## Sus scrofa ANXA10 – Annexin A10

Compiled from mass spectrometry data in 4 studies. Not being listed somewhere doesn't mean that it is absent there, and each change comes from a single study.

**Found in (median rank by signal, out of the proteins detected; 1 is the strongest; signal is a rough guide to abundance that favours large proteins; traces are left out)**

stomach fundus	rank 53 of 2400 (1 study)
stomach pylorus	rank 130 of 3000 (1 study)
duodenum	rank 1900 of 3500 (1 study)
pancreas	rank 3000 of 6500 (2 studies, 2400 to 3700)

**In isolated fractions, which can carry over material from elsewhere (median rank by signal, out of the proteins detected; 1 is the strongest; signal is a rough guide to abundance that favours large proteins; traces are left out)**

gastric parietal cells, stimulation-associated vesicles	rank 140 of 2400 (1 study)
gastric parietal cells, tubulovesicles	rank 150 of 2400 (1 study)